**Proteome of Phaeodactylum tricornutum cells grown in nitrogen-rich medium (1 to 345 of 3804)**

The marine diatom Phaeodactylum tricornutum, a model for marine phytoplankton, was grown for a week in artificial seawater enriched tenfold in nitrate and phosphate under a 12-hour light/dark cycle. Whole-cell protein extracts were digested and analysed by label-free mass spectrometry, with abundances estimated from peptide intensities.

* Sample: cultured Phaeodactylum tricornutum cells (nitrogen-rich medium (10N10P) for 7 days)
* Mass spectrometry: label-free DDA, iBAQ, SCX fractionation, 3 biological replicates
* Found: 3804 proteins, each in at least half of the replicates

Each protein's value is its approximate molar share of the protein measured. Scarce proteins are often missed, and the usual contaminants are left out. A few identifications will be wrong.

| Rank | Id | Name | Share (%) |
| --- | --- | --- | --- |
| 1 | CA | Predicted protein {ECO:0000313 | 5.1 |
| 2 | rbcL | Ribulose bisphosphate carboxylase large chain | 4.5 |
| 3 | YP_874417.1 | ribulose-1,5-bisphosphate carboxylase/oxygenase small subunit | 3.4 |
| 4 | LHCF5 | Fucoxanthin-chlorophyll a-c binding protein E, chlorop | 3 |
| 5 | LHCF4 | Fucoxanthin-chlorophyll a-c binding protein C, chloropl | 2.6 |
| 6 | Phatr3_J49151.p1 | Predicted protein {ECO:0000313 | 1.9 |
| 7 | ISIP2A | Iron starvation induced protein {ECO:0000313 | 1.5 |
| 8 | YP_874387.1 | photosystem II chlorophyll A core antenna apoprotein | 1.4 |
| 9 | Phatr3_J45591.p1 | Predicted protein {ECO:0000313 | 1.3 |
| 10 | OEE3 | Oxygen-evolving enhancer protein 3 {ECO:0000313 | 1.3 |
| 11 | YP_874376.2 | photosystem II chlorophyll A core antenna apoprotein CP43 | 1.2 |
| 12 | Phatr3_J46529.p1 | Predicted protein {ECO:0000313 | 1.1 |
| 13 | PSBO | Oxygen-evolving enhancer protein 1 {ECO:0000313 | 1.1 |
| 14 | psbA | Photosystem II protein D1 | 1.1 |
| 15 | YP_874394.1 | photosystem I ferredoxin-binding protein | 0.99 |
| 16 | H4-1B | Histone H4 {ECO:0000256 | 0.97 |
| 17 | PTCA2 | Predicted protein {ECO:0000313 | 0.95 |
| 18 | LHCF10 | Protein fucoxanthin chlorophyll a/c protein {ECO:00003 | 0.94 |
| 19 | Phatr3_EG02174.p1 |  | 0.94 |
| 20 | LHCF9 | Protein fucoxanthin chlorophyll a/c protein {ECO:00003 | 0.85 |
| 21 | YP_874361.1 | photosystem I protein F | 0.81 |
| 22 | ACT2 | Actin/actin like protein {ECO:0000313 | 0.79 |
| 23 | H2B-1B | Histone H2B {ECO:0000256 | 0.74 |
| 24 | GAPC2A | Glyceraldehyde-3-phosphate dehydrogenase {ECO:0000256 | 0.73 |
| 25 | GAPC1 | Glyceraldehyde-3-phosphate dehydrogenase {ECO:0000256 | 0.7 |
| 26 | Phatr3_J50215.p1 | Predicted protein {ECO:0000313 | 0.67 |
| 27 | ISIP2B | Iron starvation induced protein {ECO:0000313 | 0.64 |
| 28 | ATP1 | ATP synthase subunit alpha {ECO:0000256 | 0.63 |
| 29 | Phatr3_J28737.p1 | Elongation factor 1-alpha {ECO:0000256 | 0.6 |
| 30 | LHCF6 | Protein fucoxanthin chlorophyll a/c protein {ECO:000031 | 0.59 |
| 31 | atpB | ATP synthase subunit beta, chloroplastic | 0.55 |
| 32 | atpA | ATP synthase subunit alpha, chloroplastic | 0.53 |
| 33 | psbD | Photosystem II D2 protein | 0.49 |
| 34 | Phatr3_J10261.p1 | Predicted protein {ECO:0000313 | 0.49 |
| 35 | psbV | Photosystem II extrinsic protein V | 0.48 |
| 36 | PGK1 | Phosphoglycerate kinase {ECO:0000256 | 0.48 |
| 37 | LHCR13 | Protein fucoxanthin chlorophyll a/c protein {ECO:0000 | 0.47 |
| 38 | HSP70A | Protein heat shock protein Hsp70 {ECO:0000313 | 0.46 |
| 39 | ATPB | ATP synthase subunit beta {ECO:0000256 | 0.45 |
| 40 | TKL | Transketolase {ECO:0000313 | 0.45 |
| 41 | Phatr3_J23717.p1 | Ferredoxin--NADP reductase {ECO:0000256 | 0.43 |
| 42 | Phatr3_J13877.p1 | Fucoxanthin chlorophyll a/c protein, deviant {ECO:0000313 | 0.43 |
| 43 | Phatr3_J46336.p1 | Predicted protein {ECO:0000313 | 0.4 |
| 44 | H1 | Histone linker H1 {ECO:0000313 | 0.39 |
| 45 | tufA | Elongation factor Tu, chloroplastic | 0.38 |
| 46 | Phatr3_J6062.p1 | Predicted protein {ECO:0000313 | 0.36 |
| 47 | H3-1C | Histone H3 {ECO:0000256 | 0.36 |
| 48 | psaC | Photosystem I iron-sulfur center | 0.36 |
| 49 | Phatr3_J5651.p1 | 14-3-3-like protein {ECO:0000313 | 0.33 |
| 50 | LHCF11 | Fucoxanthin-chlorophyll a-c binding protein F, chloro | 0.33 |
| 51 | Phatr3_J23658.p1 | Flavodoxin {ECO:0000313 | 0.33 |
| 52 | ARF1 | Predicted protein {ECO:0000313 | 0.32 |
| 53 | UBI3 | Ubiquitin extension protein 3 {ECO:0000313 | 0.32 |
| 54 | Phatr3_EG01907.p1 |  | 0.31 |
| 55 | LHCF15 | Protein fucoxanthin chlorophyll a/c protein {ECO:00003 | 0.31 |
| 56 | ACC1 | Acetyl-coa carboxylase {ECO:0000313 | 0.29 |
| 57 | Phatr3_J50214.p1 | Predicted protein {ECO:0000313 | 0.29 |
| 58 | Phatr3_J47395.p1 | Predicted protein {ECO:0000313 | 0.29 |
| 59 | H2A-M1 | Histone H2A {ECO:0000256 | 0.29 |
| 60 | psaA | Photosystem I P700 chlorophyll a apoprotein A1 | 0.28 |
| 61 | Phatr3_J55230.p1 | Predicted protein {ECO:0000313 | 0.28 |
| 62 | Phatr3_J50236.p1 | Predicted protein {ECO:0000313 | 0.28 |
| 63 | LHCF8 | Protein fucoxanthin chlorophyll a/c protein {ECO:00003 | 0.28 |
| 64 | Phatr3_J22873.p1 | Predicted protein {ECO:0000313 | 0.28 |
| 65 | Phatr3_J24886.p1 | Predicted protein {ECO:0000313 | 0.26 |
| 66 | Phatr3_J39687.p1 | Predicted protein {ECO:0000313 | 0.26 |
| 67 | Phatr3_J30660.p1 | Predicted protein {ECO:0000313 | 0.25 |
| 68 | Phatr3_J9078.p1 | Predicted protein {ECO:0000313 | 0.25 |
| 69 | Phatr3_J31683.p1 | Predicted protein {ECO:0000313 | 0.23 |
| 70 | CYSK | Cysteine synthase {ECO:0000256 | 0.23 |
| 71 | FABG | 3-oxoacyl- | 0.22 |
| 72 | Phatr3_J14792.p1 | Phosphoglycerate kinase {ECO:0000256 | 0.22 |
| 73 | Phatr3_J36347.p1 | Predicted protein {ECO:0000313 | 0.22 |
| 74 | Phatr3_J6847.p1 | Predicted protein {ECO:0000313 | 0.22 |
| 75 | Phatr3_J49286.p1 | Predicted protein {ECO:0000313 | 0.21 |
| 76 | Phatr3_J42543.p1 | Predicted protein {ECO:0000313 | 0.2 |
| 77 | YP_874403.1 | ferredoxin | 0.2 |
| 78 | FBAC5 | Fructose-bisphosphate aldolase {ECO:0000256 | 0.2 |
| 79 | YP_874365.1 | Rubisco expression protein | 0.19 |
| 80 | Phatr3_draftJ913.p1 | S-adenosylmethionine synthase {ECO:0000256 | 0.19 |
| 81 | petA | Cytochrome f | 0.19 |
| 82 | Phatr3_J14260.p1 | Predicted protein {ECO:0000313 | 0.19 |
| 83 | Phatr3_J27877.p1 | Predicted protein {ECO:0000313 | 0.18 |
| 84 | Phatr3_J26382.p1 | Predicted protein {ECO:0000313 | 0.18 |
| 85 | Phatr3_J43152.p1 | Peptidyl-prolyl cis-trans isomerase {ECO:0000256 | 0.18 |
| 86 | CHC | Clathrin heavy chain {ECO:0000256 | 0.18 |
| 87 | Phatr3_J18398.p1 | Predicted protein {ECO:0000313 | 0.18 |
| 88 | Phatr3_J16798.p1 | Predicted protein {ECO:0000313 | 0.18 |
| 89 | GLNA | GLNA, glutamine synthase {ECO:0000313 | 0.17 |
| 90 | Phatr3_J42566.p1 | Predicted protein {ECO:0000313 | 0.17 |
| 91 | Phatr3_EG02477.p1 | 40S ribosomal protein S8 {ECO:0000256 | 0.17 |
| 92 | psaB | Photosystem I P700 chlorophyll a apoprotein A2 | 0.17 |
| 93 | Phatr3_J22774.p1 | Predicted protein {ECO:0000313 | 0.17 |
| 94 | Phatr3_J30486.p1 | Predicted protein {ECO:0000313 | 0.17 |
| 95 | Phatr3_J28562.p1 | Predicted protein {ECO:0000313 | 0.17 |
| 96 | Phatr3_J37171.p1 | Predicted protein {ECO:0000313 | 0.17 |
| 97 | SOD1 | Superoxide dismutase {ECO:0000256 | 0.17 |
| 98 | YP_874427.1 | cell division protein FtsH-like protein | 0.16 |
| 99 | Phatr3_J25577.p1 | Predicted protein {ECO:0000313 | 0.16 |
| 100 | ACS4 | Long chain acyl-coa synthetase {ECO:0000313 | 0.16 |
| 101 | Phatr3_EG02121.p1 |  | 0.16 |
| 102 | petB | Cytochrome b6 | 0.16 |
| 103 | Phatr3_J8950.p1 | Predicted protein {ECO:0000313 | 0.16 |
| 104 | Phatr3_J42282.p1 | Predicted protein {ECO:0000313 | 0.16 |
| 105 | Phatr3_J21122.p1 | Predicted protein {ECO:0000313 | 0.15 |
| 106 | psaE | Photosystem I reaction center subunit IV | 0.15 |
| 107 | Phatr3_J18319.p1 | Adenosylhomocysteinase {ECO:0000256 | 0.15 |
| 108 | LHCR2 | Protein fucoxanthin chlorophyll a/c protein {ECO:000031 | 0.15 |
| 109 | Phatr3_J50886.p1 | Predicted protein {ECO:0000313 | 0.15 |
| 110 | Phatr3_J43840.p1 | Predicted protein {ECO:0000313 | 0.15 |
| 111 | Phatr3_J17545.p1 | 40S ribosomal protein S3a {ECO:0000256 | 0.15 |
| 112 | RAB11 | Predicted protein {ECO:0000313 | 0.15 |
| 113 | tsf | Elongation factor Ts, chloroplastic | 0.15 |
| 114 | Phatr3_J9199.p1 | Predicted protein {ECO:0000313 | 0.15 |
| 115 | PRK | Phosphoribulokinase {ECO:0000256 | 0.15 |
| 116 | Phatr3_J17519.p1 | Predicted protein {ECO:0000313 | 0.14 |
| 117 | Phatr3_J44318.p1 | N-terminal histone linker H1 {ECO:0000313 | 0.14 |
| 118 | Phatr3_J42612.p1 | Predicted protein {ECO:0000313 | 0.14 |
| 119 | Phatr3_J28222.p1 | Transaldolase {ECO:0000256 | 0.14 |
| 120 | FABB | 3-oxoacyl- | 0.14 |
| 121 | Phatr3_J17846.p1 | Predicted protein {ECO:0000313 | 0.14 |
| 122 | Phatr3_EG00957.p1 |  | 0.14 |
| 123 | Phatr3_J54534.p1 | Predicted protein {ECO:0000313 | 0.14 |
| 124 | Phatr3_J23324.p1 | Predicted protein {ECO:0000313 | 0.14 |
| 125 | atpF | ATP synthase subunit b, chloroplastic | 0.13 |
| 126 | Phatr3_J30160.p1 | Predicted protein {ECO:0000313 | 0.13 |
| 127 | LHCR3 | Protein fucoxanthin chlorophyll a/c protein {ECO:0000313 | 0.13 |
| 128 | Phatr3_J19025.p1 | Predicted protein {ECO:0000313 | 0.13 |
| 129 | Phatr3_J31433.p1 | Predicted protein {ECO:0000313 | 0.13 |
| 130 | Phatr3_J43945.p1 | Predicted protein {ECO:0000313 | 0.13 |
| 131 | Phatr3_J13682.p1 | Predicted protein {ECO:0000313 | 0.13 |
| 132 | Phatr3_J36226.p1 | 60S ribosomal protein L18a {ECO:0000256 | 0.13 |
| 133 | Phatr3_J51066.p1 | Predicted protein {ECO:0000313 | 0.13 |
| 134 | Phatr3_J35766.p1 | Predicted protein {ECO:0000313 | 0.12 |
| 135 | ATPC | ATP synthase gamma chain, chloroplastic | 0.12 |
| 136 | Phatr3_J31073.p1 | Predicted protein {ECO:0000313 | 0.12 |
| 137 | Phatr3_J25743.p1 | Predicted protein {ECO:0000313 | 0.12 |
| 138 | Phatr3_J47905.p1 | Predicted protein {ECO:0000313 | 0.12 |
| 139 | Phatr3_J44639.p1 | Predicted protein {ECO:0000313 | 0.12 |
| 140 | Phatr3_J23079.p1 | Predicted protein {ECO:0000313 | 0.12 |
| 141 | Phatr3_J34146.p1 | 60S ribosomal protein L6 {ECO:0000256 | 0.11 |
| 142 | Phatr3_draftJ1820.p1 | Alcohol dehydrogenase {ECO:0000313 | 0.11 |
| 143 | Phatr3_J3639.p1 | Myo-inositol 2-dehydrogenase putative {ECO:0000313 | 0.11 |
| 144 | Phatr3_J19030.p1 | Predicted protein {ECO:0000313 | 0.11 |
| 145 | Phatr3_J24978.p1 | Predicted protein {ECO:0000313 | 0.11 |
| 146 | Phatr3_J31919.p1 | Predicted protein {ECO:0000313 | 0.1 |
| 147 | Phatr3_J37959.p1 | Predicted protein {ECO:0000313 | 0.1 |
| 148 | Phatr3_J29260.p1 | Transketolase {ECO:0000313 | 0.1 |
| 149 | Phatr3_J19314.p1 | Predicted protein {ECO:0000313 | 0.1 |
| 150 | MDH | Predicted protein {ECO:0000313 | 0.1 |
| 151 | Phatr3_J41515.p1 | Plastidic enolase {ECO:0000313 | 0.1 |
| 152 | MASP1 | Mucin-associated surface protein {ECO:0000313 | 0.1 |
| 153 | Phatr3_J29097.p1 | Predicted protein {ECO:0000313 | 0.1 |
| 154 | FBA4 | Cytosolic aldolase {ECO:0000313 | 0.1 |
| 155 | Phatr3_J13358.p1 | Cytochrome b6-f complex iron-sulfur subunit {ECO:0000256 | 0.1 |
| 156 | Phatr3_J21116.p1 | Predicted protein {ECO:0000313 | 0.1 |
| 157 | Phatr3_J43841.p1 | Predicted protein {ECO:0000313 | 0.1 |
| 158 | Phatr3_J44902.p1 | Predicted protein {ECO:0000313 | 0.099 |
| 159 | dnaK | Chaperone protein dnaK | 0.099 |
| 160 | Phatr3_J23691.p1 | Predicted protein {ECO:0000313 | 0.099 |
| 161 | Phatr3_J27125.p1 | Predicted protein {ECO:0000313 | 0.098 |
| 162 | Phatr3_draftJ1572.p1 | Predicted protein {ECO:0000313 | 0.098 |
| 163 | Phatr3_J20787.p1 | Predicted protein {ECO:0000313 | 0.098 |
| 164 | PSBU | Photosystem II 12 kDa extrinsic protein, chloroplastic | 0.098 |
| 165 | Phatr3_J26635.p1 | Predicted protein {ECO:0000313 | 0.097 |
| 166 | Phatr3_J17954.p1 | Predicted protein {ECO:0000313 | 0.095 |
| 167 | Phatr3_J28694.p1 | Predicted protein {ECO:0000313 | 0.094 |
| 168 | Phatr3_J48680.p1 | Predicted protein {ECO:0000313 | 0.093 |
| 169 | FBAC1 | Fructose-bisphosphate aldolase {ECO:0 | 0.091 |
| 170 | FBA3 | Cytosolic class II aldolase {ECO:0000313 | 0.091 |
| 171 | psaL | Photosystem I reaction center subunit XI | 0.089 |
| 172 | PGAM_6 | Predicted protein {ECO:0000313 | 0.089 |
| 173 | Phatr3_J29177.p1 | Predicted protein {ECO:0000313 | 0.089 |
| 174 | Phatr3_J44109.p1 | Annexin {ECO:0000313 | 0.088 |
| 175 | H3.3 | Histone H3 {ECO:0000256 | 0.087 |
| 176 | Phatr3_J27851.p1 |  | 0.087 |
| 177 | Phatr3_J47103.p1 | Predicted protein {ECO:0000313 | 0.087 |
| 178 | Phatr3_J25375.p1 | Predicted protein {ECO:0000313 | 0.087 |
| 179 | Phatr3_J19805.p1 | Predicted protein {ECO:0000313 | 0.086 |
| 180 | PTSLC4-4 | Predicted protein {ECO:0000313 | 0.086 |
| 181 | Phatr3_J48699.p1 | Predicted protein {ECO:0000313 | 0.086 |
| 182 | Phatr3_J48524.p1 | Predicted protein {ECO:0000313 | 0.085 |
| 183 | RPL2 | Predicted protein {ECO:0000313 | 0.085 |
| 184 | Phatr3_J13895.p1 | Predicted protein {ECO:0000313 | 0.085 |
| 185 | Phatr3_J48250.p1 | Predicted protein {ECO:0000313 | 0.085 |
| 186 | Phatr3_draftJ977.p1 | Predicted protein {ECO:0000313 | 0.085 |
| 187 | Phatr3_J47804.p1 | Predicted protein {ECO:0000313 | 0.084 |
| 188 | Phatr3_J9011.p1 | Peptidyl-prolyl cis-trans isomerase {ECO:0000256 | 0.084 |
| 189 | Phatr3_J9400.p1 | Peptidyl-prolyl cis-trans isomerase {ECO:0000256 | 0.084 |
| 190 | Phatr3_J33463.p1 | Short-chain alcohol dehydrogenase with NAD or NADP as acceptor {ECO:000031 | 0.084 |
| 191 | NDK1 | Nucleoside diphosphate kinase {ECO:0000256 | 0.083 |
| 192 | LHCF1 | Fucoxanthin-chlorophyll a-c binding protein A, chloropl | 0.083 |
| 193 | Phatr3_J25714.p1 | Ribosomal protein L15 {ECO:0000256 | 0.082 |
| 194 | PTSLC4-2 | Solute carrier protein 4 famil | 0.082 |
| 195 | Phatr3_J50256.p1 | Predicted protein {ECO:0000313 | 0.08 |
| 196 | Phatr3_J49287.p1 | Predicted protein {ECO:0000313 | 0.08 |
| 197 | CPN60_1 | Mitochondria-targeted chaperonin {ECO:0000313 | 0.08 |
| 198 | rps13 | Small ribosomal subunit protein uS13c | 0.08 |
| 199 | Phatr3_J42790.p1 | Predicted protein {ECO:0000313 | 0.079 |
| 200 | rps11 | Small ribosomal subunit protein uS11c | 0.079 |
| 201 | Phatr3_J28979.p1 | Predicted protein {ECO:0000313 | 0.078 |
| 202 | Phatr3_J28359.p1 | Predicted protein {ECO:0000313 | 0.078 |
| 203 | RPL14 | Predicted protein {ECO:0000313 | 0.077 |
| 204 | FCPB | Fucoxanthin-chlorophyll a-c binding protein B, chloroplastic | 0.077 |
| 205 | FABD | Malonyl-CoA:ACP transacylase {ECO:0000313 | 0.077 |
| 206 | BIP | ER luminal binding protein {ECO:0000313 | 0.077 |
| 207 | Phatr3_J40880.p1 | Agmatinase {ECO:0000313 | 0.076 |
| 208 | Phatr3_J49957.p1 | Predicted protein {ECO:0000313 | 0.076 |
| 209 | Phatr3_J51291.p1 | Predicted protein {ECO:0000313 | 0.076 |
| 210 | NDK3 | Nucleoside diphosphate kinase {ECO:0000256 | 0.075 |
| 211 | HELICASE_5 | Predicted protein {ECO:0000313 | 0.075 |
| 212 | Phatr3_J48901.p1 | Predicted protein {ECO:0000313 | 0.074 |
| 213 | Phatr3_J46710.p1 | Predicted protein {ECO:0000313 | 0.074 |
| 214 | Phatr3_J27923.p1 | Predicted protein {ECO:0000313 | 0.074 |
| 215 | Phatr3_J18559.p1 | 40S ribosomal protein S6 {ECO:0000256 | 0.074 |
| 216 | Phatr3_J42659.p1 | Predicted protein {ECO:0000313 | 0.073 |
| 217 | Phatr3_J21323.p1 | Predicted protein {ECO:0000313 | 0.073 |
| 218 | Phatr3_J46735.p1 | Predicted protein {ECO:0000313 | 0.073 |
| 219 | Phatr3_J17324.p1 | 40S ribosomal protein S4 {ECO:0000256 | 0.072 |
| 220 | HSP70F | Heat shock protein Hsp70 {ECO:0000313 | 0.072 |
| 221 | Phatr3_J18585.p1 | Predicted protein {ECO:0000313 | 0.072 |
| 222 | Phatr3_J46547.p1 | Predicted protein {ECO:0000313 | 0.071 |
| 223 | Phatr3_J26921.p1 | Beta chain succinyl-coa synthetase synthetase {ECO:0000313 | 0.071 |
| 224 | GPI_1 | Glucose-6-phosphate isomerase {ECO:0000256 | 0.071 |
| 225 | Phatr3_J37658.p1 | Predicted protein {ECO:0000313 | 0.071 |
| 226 | RAN1 | Predicted protein {ECO:0000313 | 0.07 |
| 227 | Phatr3_J11673.p1 | Predicted protein {ECO:0000313 | 0.07 |
| 228 | Phatr3_J48411.p1 | Predicted protein {ECO:0000313 | 0.07 |
| 229 | Phatr3_J55209.p1 |  | 0.07 |
| 230 | Phatr3_J17504.p1 | Predicted protein {ECO:0000313 | 0.07 |
| 231 | Phatr3_EG01164.p1 |  | 0.068 |
| 232 | Phatr3_J12155.p1 | Predicted protein {ECO:0000313 | 0.067 |
| 233 | Phatr3_J41746.p1 | Delta-aminolevulinic acid dehydratase {ECO:0000256 | 0.066 |
| 234 | YP_874364.1 | hypothetical protein PhtrCp007 | 0.066 |
| 235 | Phatr3_J43162.p1 | Predicted protein {ECO:0000313 | 0.066 |
| 236 | Phatr3_EG00330.p1 |  | 0.066 |
| 237 | Phatr3_J46937.p1 | Predicted protein {ECO:0000313 | 0.065 |
| 238 | Phatr3_J51242.p1 | Predicted protein {ECO:0000313 | 0.064 |
| 239 | Phatr3_J34933.p1 | Peptidyl-prolyl cis-trans isomerase {ECO:0000256 | 0.064 |
| 240 | Phatr3_J20948.p1 | Predicted protein {ECO:0000313 | 0.064 |
| 241 | Phatr3_J23748.p1 | Predicted protein {ECO:0000313 | 0.063 |
| 242 | Phatr3_J18893.p1 | Predicted protein {ECO:0000313 | 0.063 |
| 243 | Phatr3_J44585.p1 | Peptidyl-prolyl cis-trans isomerase {ECO:0000256 | 0.063 |
| 244 | Phatr3_EG02399.p1 | Predicted protein {ECO:0000313 | 0.062 |
| 245 | RAB1A | Predicted protein {ECO:0000313 | 0.062 |
| 246 | Phatr3_J13361.p1 | Predicted protein {ECO:0000313 | 0.061 |
| 247 | Phatr3_J55086.p1 |  | 0.061 |
| 248 | Phatr3_J44603.p1 | Predicted protein {ECO:0000313 | 0.06 |
| 249 | ANXA1 | Annexin {ECO:0000313 | 0.059 |
| 250 | Phatr3_J8113.p1 | Predicted protein {ECO:0000313 | 0.059 |
| 251 | FABI | Enoyl-acp reductase {ECO:0000313 | 0.059 |
| 252 | HEMC | Hydroxymethylbilane synthase {ECO:0000313 | 0.059 |
| 253 | Phatr3_J50500.p1 | Predicted protein {ECO:0000313 | 0.059 |
| 254 | Phatr3_J42494.p1 | Predicted protein {ECO:0000313 | 0.059 |
| 255 | psbE | Cytochrome b559 subunit alpha | 0.059 |
| 256 | Phatr3_J50464.p1 | Predicted protein {ECO:0000313 | 0.058 |
| 257 | rps5 | Small ribosomal subunit protein uS5c | 0.058 |
| 258 | Phatr3_J32071.p1 | Predicted protein {ECO:0000313 | 0.058 |
| 259 | YP_874390.1 | magnesium-chelatase subunit I | 0.058 |
| 260 | rpl24 | Large ribosomal subunit protein uL24c | 0.058 |
| 261 | rps7 | Small ribosomal subunit protein uS7c | 0.057 |
| 262 | Phatr3_J43233.p1 | Predicted protein {ECO:0000313 | 0.057 |
| 263 | Phatr3_J48359.p1 | Predicted protein {ECO:0000313 | 0.057 |
| 264 | rps2 | Small ribosomal subunit protein uS2c | 0.057 |
| 265 | CHK2 | Predicted protein {ECO:0000313 | 0.057 |
| 266 | Phatr3_J15613.p1 | Predicted protein {ECO:0000313 | 0.057 |
| 267 | CREG1 | Cellular repressor of e1a-stimulated gene-like protein | 0.057 |
| 268 | LHL1 | Early light induced protein {ECO:0000313 | 0.055 |
| 269 | rps17 | Small ribosomal subunit protein uS17c | 0.055 |
| 270 | Phatr3_EG01881.p1 |  | 0.055 |
| 271 | Phatr3_J50240.p1 | Predicted protein {ECO:0000313 | 0.054 |
| 272 | Phatr3_J45918.p1 | Predicted protein {ECO:0000313 | 0.054 |
| 273 | Phatr3_J48822.p1 | Predicted protein {ECO:0000313 | 0.054 |
| 274 | LHCR12 | Protein fucoxanthin chlorophyll a/c protein {ECO:0000 | 0.054 |
| 275 | Phatr3_J45813.p1 | Predicted protein {ECO:0000313 | 0.054 |
| 276 | Phatr3_J13382.p1 | Predicted protein {ECO:0000313 | 0.053 |
| 277 | Phatr3_J1884.p1 | Predicted protein {ECO:0000313 | 0.053 |
| 278 | rps4 | Small ribosomal subunit protein uS4c | 0.052 |
| 279 | Phatr3_J19615.p1 | Predicted protein {ECO:0000313 | 0.052 |
| 280 | Phatr3_J12233.p1 | Cytochrome b-c1 complex subunit Rieske, mitochondrial {ECO:0000256 | 0.052 |
| 281 | Phatr3_J51058.p1 | Predicted protein {ECO:0000313 | 0.052 |
| 282 | 6PGDH | 6-phosphogluconate dehydrogenase, decarboxylating {ECO: | 0.052 |
| 283 | Phatr3_J26176.p1 | Predicted protein {ECO:0000313 | 0.051 |
| 284 | Phatr3_J19413.p1 | Predicted protein {ECO:0000313 | 0.051 |
| 285 | Phatr3_J11014.p1 | Predicted protein {ECO:0000313 | 0.051 |
| 286 | Phatr3_J30967.p1 | Predicted protein {ECO:0000313 | 0.051 |
| 287 | Phatr3_J50047.p1 | Predicted protein {ECO:0000313 | 0.05 |
| 288 | rpl19 | Large ribosomal subunit protein bL19c | 0.05 |
| 289 | Phatr3_J13951.p1 | Glutamate dehydrogenase {ECO:0000256 | 0.049 |
| 290 | Phatr3_J14529.p1 | Predicted protein {ECO:0000313 | 0.049 |
| 291 | Phatr3_J29711.p1 | Predicted protein {ECO:0000313 | 0.049 |
| 292 | rps19 | Small ribosomal subunit protein uS19c | 0.049 |
| 293 | Phatr3_J22909.p1 | Predicted protein {ECO:0000313 | 0.049 |
| 294 | ACS1 | Long chain acyl-coa synthetase {ECO:0000313 | 0.048 |
| 295 | Phatr3_J24195.p1 | CPS III, carbamoyl-phosphate synthase mitochindrial {ECO:0000313 | 0.048 |
| 296 | SEC4 | Predicted protein {ECO:0000313 | 0.048 |
| 297 | Phatr3_J42949.p1 | Predicted protein {ECO:0000313 | 0.048 |
| 298 | Phatr3_J16962.p1 | Predicted protein {ECO:0000313 | 0.048 |
| 299 | CHLM | Magnesium-protoporphyrin IX methyltransferase {ECO:00003 | 0.048 |
| 300 | Phatr3_J30145.p1 | Citrate synthase {ECO:0000256 | 0.048 |
| 301 | Phatr3_J13244.p1 | Predicted protein {ECO:0000313 | 0.048 |
| 302 | Phatr3_J19690.p1 | Peptidyl-prolyl cis-trans isomerase {ECO:0000256 | 0.048 |
| 303 | Phatr3_J43786.p1 | Predicted protein {ECO:0000313 | 0.047 |
| 304 | HSP70_1 | Predicted protein {ECO:0000313 | 0.047 |
| 305 | Phatr3_J15619.p1 | 60S ribosomal protein L13 {ECO:0000256 | 0.047 |
| 306 | rpl1 | Large ribosomal subunit protein uL1c | 0.047 |
| 307 | SHMT2 | Serine hydroxymethyltransferase {ECO:0000256 | 0.047 |
| 308 | YP_874483.1 | ATP-dependent clp protease ATP-binding subunit | 0.047 |
| 309 | Phatr3_J48728.p1 | Predicted protein {ECO:0000313 | 0.047 |
| 310 | Phatr3_J29217.p1 | Predicted protein {ECO:0000313 | 0.046 |
| 311 | Phatr3_J48921.p1 | Predicted protein {ECO:0000313 | 0.046 |
| 312 | rps8 | Small ribosomal subunit protein uS8c | 0.046 |
| 313 | rpl4 | Large ribosomal subunit protein uL4c | 0.046 |
| 314 | Phatr3_EG02323.p1 | Predicted protein {ECO:0000313 | 0.045 |
| 315 | Phatr3_J19152.p1 | Predicted protein {ECO:0000313 | 0.045 |
| 316 | Phatr3_J11189.p1 | Elongation factor G, mitochondrial {ECO:0000256 | 0.044 |
| 317 | TIM_1 | Triosephosphate isomerase {ECO:0000256 | 0.044 |
| 318 | TRX-F | Thioredoxin f {ECO:0000313 | 0.044 |
| 319 | GDCT | Aminomethyltransferase {ECO:0000256 | 0.044 |
| 320 | LHCR1 | Protein fucoxanthin chlorophyll a/c protein {ECO:0000 | 0.043 |
| 321 | PTAP1/2BETA | Predicted protein {ECO:000 | 0.043 |
| 322 | Phatr3_J23281.p1 | Predicted protein {ECO:0000313 | 0.043 |
| 323 | Phatr3_J49881.p1 | Predicted protein {ECO:0000313 | 0.043 |
| 324 | Phatr3_J14898.p1 |  | 0.043 |
| 325 | Phatr3_EG02638.p1 | Proteasome subunit alpha type {ECO:0000256 | 0.043 |
| 326 | Phatr3_J10774.p1 | Predicted protein {ECO:0000313 | 0.043 |
| 327 | Phatr3_J28147.p1 | Predicted protein {ECO:0000313 | 0.043 |
| 328 | Phatr3_J17531.p1 | Fucoxanthin chlorophyll a/c protein {ECO:0000313 | 0.043 |
| 329 | Phatr3_J50804.p1 | Glycolate oxidase {ECO:0000313 | 0.042 |
| 330 | HCDC48 | Predicted protein {ECO:0000313 | 0.042 |
| 331 | Phatr3_J18274.p1 | Peptidyl-prolyl cis-trans isomerase {ECO:0000256 | 0.042 |
| 332 | Phatr3_J44630.p1 | Predicted protein {ECO:0000313 | 0.042 |
| 333 | Phatr3_J19699.p1 | 1-aminocyclopropane-1-carboxylate synthase {ECO:0000313 | 0.042 |
| 334 | Phatr3_draftJ1626.p1 | Predicted protein {ECO:0000313 | 0.042 |
| 335 | FBAC2 | Fructose-1,6-bisphosphate aldolase {ECO:0000313 | 0.042 |
| 336 | Phatr3_J12732.p1 | Predicted protein {ECO:0000313 | 0.042 |
| 337 | Phatr3_draftJ477.p1 | Predicted protein {ECO:0000313 | 0.041 |
| 338 | Phatr3_J43689.p1 | Predicted protein {ECO:0000313 | 0.041 |
| 339 | Phatr3_J16074.p1 | Predicted protein {ECO:0000313 | 0.041 |
| 340 | TPI/GAPC3 | Triosephosphate isomerase/glyceraldehyde-3-phosphat | 0.041 |
| 341 | IPMDH | 3-isopropylmalate dehydrogenase {ECO:0000256 | 0.041 |
| 342 | Phatr3_J10847.p1 | Predicted protein {ECO:0000313 | 0.041 |
| 343 | Phatr3_J40467.p1 | Predicted protein {ECO:0000313 | 0.041 |
| 344 | Phatr3_EG02490.p1 | Predicted protein {ECO:0000313 | 0.04 |
| 345 | Phatr3_J50051.p1 | Predicted protein {ECO:0000313 | 0.04 |

Rubisco subunits, fucoxanthin-chlorophyll a/c binding antenna proteins (LHCF) and photosystem II core proteins dominate, as expected for an actively photosynthesising diatom. The iron starvation induced proteins ISIP2A and ISIP2B are also among the most abundant, alongside histones, actin and glycolytic GAPDH.